# GCNT3, Beta-1,3-galactosyl-O-glycosyl-glycoprotein beta-1,6-N-acetylglucosaminyltransferase 3, Sus scrofa

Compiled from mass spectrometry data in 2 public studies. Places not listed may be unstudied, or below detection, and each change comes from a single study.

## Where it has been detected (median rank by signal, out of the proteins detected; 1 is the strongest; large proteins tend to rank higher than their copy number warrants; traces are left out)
- vocal fold: rank 830 of 1600 (1 study)
- cecum: rank 1900 of 3500 (1 study)

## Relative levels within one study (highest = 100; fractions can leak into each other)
- proximal colon 100, distal colon 86, jejunum 50

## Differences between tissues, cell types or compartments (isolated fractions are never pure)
- jejunum vs proximal colon, in gastrointestinal mucus of adult pig: 1.9-fold lower (n=3)